## Mus musculus Elp6 Elongator complex protein 6

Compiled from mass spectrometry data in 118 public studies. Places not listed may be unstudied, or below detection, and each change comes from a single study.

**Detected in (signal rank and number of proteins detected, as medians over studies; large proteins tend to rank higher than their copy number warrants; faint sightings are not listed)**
- immortalized macrophages  #1600 of 4900 (1 study)
- spinal cord neural stem cells  #2100 of 5400 (1 study)
- B16-F10 cells  #2700 of 7400 (1 study)
- spinal cord stem cell cultures  #2400 of 4900 (1 study)
- prefrontal cortex  #2700 of 6200 (1 study)
- neuroblastoma tumor  #3200 of 8200 (2 studies, 2900 to 3500)
- Th2 cells  #3000 of 7200 (1 study)
- somites  #3200 of 7500 (1 study)
- cortex  #3000 of 6700 (1 study)
- anterior presomitic mesoderm  #3200 of 7500 (1 study)
- pancreatic cancer organoids  #2800 of 5100 (1 study)
- striatum  #3700 of 8800 (1 study)
- primary myoblasts  #3100 of 6000 (1 study)
- posterior presomitic mesoderm  #3400 of 7400 (1 study)
- kidney glomerulus  #3900 of 8800 (1 study)
- mIMCD3 cells  #3200 of 5400 (1 study)
- skin fibroblasts  #3200 of 5400 (1 study)
- B cells  #3700 of 7200 (2 studies, 3200 to 4200)
- tenocytes  #3500 of 6200 (1 study)
- CLU177 cells  #2900 of 4100 (1 study)
- cortical cultures (Mus musculus with Human alphaherpesvirus 1)  #2900 of 4100 (1 study)
- CD4+ T cells  #3700 of 6600 (2 studies, 3500 to 3800)
- CD8+ T cells  #3800 of 6900 (8 studies, middle half 3500 to 4200)
- gastruloids  #3000 of 4400 (1 study)
- hypothalamus  #3700 of 6700 (2 studies, 3600 to 3800)
- retinal progenitor cells  #3100 of 4700 (1 study)
- NSC-34 cells  #3600 of 6300 (1 study)
- lymph node T cells  #3900 of 7000 (1 study)
- embryo head  #4000 of 7400 (1 study)
- T cells  #4000 of 7400 (1 study)
- LLC cells  #3500 of 5500 (1 study)
- B16 cells  #3600 of 5600 (1 study)
- nucleus accumbens  #3500 of 5400 (1 study)
- liver  #4100 of 7000 (5 studies, 3200 to 7100)
- cerebellum  #3900 of 6300 (2 studies, 3500 to 4200)
- BV-2 cells  #4400 of 8100 (1 study)
- embryonic fibroblasts  #4100 of 6900 (11 studies, middle half 3500 to 4200)
- blood progenitor cells  #4500 of 8300 (1 study)
- activated B cells  #4400 of 7800 (2 studies, 4200 to 4500)
- Ba/F3 cells  #3700 of 5700 (1 study)
- head  #3800 of 5800 (1 study)
- C2C12 cells  #4300 of 7200 (1 study)
- embryonic stem cells  #4300 of 7200 (7 studies, 3000 to 5300)
- IMG microglial cells  #4600 of 8100 (1 study)
- retina  #4400 of 7300 (1 study)
- small cell lung cancer cells  #4000 of 5700 (1 study)
- forebrain  #4600 of 7600 (1 study)
- MutuDC cells  #4300 of 6400 (1 study)
- brain  #4400 of 6700 (11 studies, middle half 3500 to 4500)
- hippocampal neurons  #4600 of 7300 (2 studies, 4000 to 5100)
- cortical astrocytes  #4300 of 6500 (1 study)
- N9 microglia  #4300 of 6300 (1 study)
- hippocampus  #4600 of 7300 (6 studies, 2800 to 5400)
- thymus  #4900 of 7900 (2 studies, 4500 to 5300)
- lung fibroblasts  #4700 of 7100 (1 study)
- cerebral cortex  #4700 of 7100 (4 studies, 3900 to 5500)
- cytotoxic T cells  #4600 of 6700 (2 studies)
- Hepa 1-6 cells  #5000 of 7800 (1 study)
- ML-1 cells  #4700 of 7000 (1 study)
- cortical neurons  #5000 of 7700 (2 studies, 4400 to 5500)
- thalamus  #5400 of 8800 (1 study)
- pancreatic cancer cells  #4800 of 7100 (1 study)
- spermatocytes  #4900 of 7000 (1 study)
- primary neurons  #5600 of 9200 (1 study)
- bone marrow-derived macrophages  #5300 of 7800 (1 study)
- thoracic aorta  #5500 of 7900 (1 study)
- visceral adipose tissue  #5900 of 8700 (1 study)
- colon  #6200 of 9400 (2 studies, 6000 to 6400)
- glomeruli  #6500 of 9700 (1 study)

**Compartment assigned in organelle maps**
- cytoplasm  liver

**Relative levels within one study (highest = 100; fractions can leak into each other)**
- fractions of neural stem cells: cytosol 100, whole 75, nucleus 24

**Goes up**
- activated vs naive — primary B cells from mouse lymph nodes — 2.1-fold (n=3)
- anti-CD40 (40 h) vs naive — B cells purified from lymph nodes of adult C57BL/6 mice — 1.6-fold (n=3)
- anti-CD40 + IL-4 (40 h) vs naive — B cells purified from lymph nodes of adult C57BL/6 mice — 1.9-fold (n=3)
- anti-IgM (40 h) vs naive — B cells purified from lymph nodes of adult C57BL/6 mice — 2.7-fold (n=3)
- anti-IgM + anti-CD40 (40 h) vs naive — B cells purified from lymph nodes of adult C57BL/6 mice — 2.6-fold (n=3); this study has 2 more such comparisons
- T-cadherin siRNA vs control siRNA — C2C12 mouse myotubes — 1.6-fold (n=4)
- serum/LIF steady state vs 2iL ground state — mouse E14Tg2a embryonic stem cells — 1.9-fold (n=3)
- 48 h vs 0 h — mouse embryonic stem cell-derived gastruloids — 1.7-fold (n=3)
- 72 h vs 0 h — mouse embryonic stem cell-derived gastruloids — 1.6-fold (n=3)
- 96 h vs 0 h — mouse embryonic stem cell-derived gastruloids — 1.8-fold (n=3)
- 120 h vs 0 h — mouse embryonic stem cell-derived gastruloids — 2-fold (n=3)
- hepatocyte-specific Atg7 knockout vs control — cytoplasmic fraction of livers from 3-month-old C57BL/6 mice — 2.5-fold
- hepatocyte Atg7 knockout with p62 S351A vs control — cytoplasmic fraction of livers from 3-month-old C57BL/6 mice — 2.1-fold

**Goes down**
- MYCi361 vs untreated, both activated — primary B cells from mouse lymph nodes — 1.6-fold (n=3)
- medium from Atg7 knockout adipocytes vs medium from wild type adipocytes, both on high-fat diet — medium conditioned for 24 h by gonadal white adipose tissue adipocytes from high-fat-diet-fed mice — 1.6-fold (n=4)
- 6-AN/Cys@ZIF-8 (24 h) vs untreated — mouse Hepa1-6 hepatoma cells — 1.5-fold (n=4)
- zygotene vs leptotene spermatocytes — sorted male germ cells from mouse testis — 1.8-fold (n=3)

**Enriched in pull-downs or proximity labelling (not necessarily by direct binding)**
- APEX2-CDK3 proximity labeling vs control AAV — biotin-phenol proximity-labeled streptavidin pull-downs from AAV-infected primary mouse cortical neurons — 6.6-fold (n=3)

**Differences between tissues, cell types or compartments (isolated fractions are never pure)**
- nucleus vs whole cell input — mouse neural stem cells — 2.8-fold lower (n=4)
- nucleus vs cytosol — mouse neural stem cells — 4.1-fold lower (n=4)
- exosomes vs parental cell lysate — Mus musculus T-cell blasts — 11-fold higher (n=3)
- TIS vs parental cell lysate — Mus musculus T-cell blasts — 12-fold higher (n=3)